# glycine--tRNA ligase (PF3D7_1420400), Plasmodium falciparum

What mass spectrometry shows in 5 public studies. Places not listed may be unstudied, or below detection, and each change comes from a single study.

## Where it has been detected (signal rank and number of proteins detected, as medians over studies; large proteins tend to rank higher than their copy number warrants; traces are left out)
• cultured cells (Plasmodium falciparum with Homo sapiens) [no. 270 of 2600 (1 study)]
• asexual blood stage (Plasmodium falciparum with Homo sapiens) [no. 580 of 5900 (1 study)]
• cultured cells [no. 650 of 3800 (2 studies, 640 to 670)]
• stage V gametocytes [no. 580 of 2300 (1 study)]
• gametocytes [no. 1800 of 4300 (1 study)]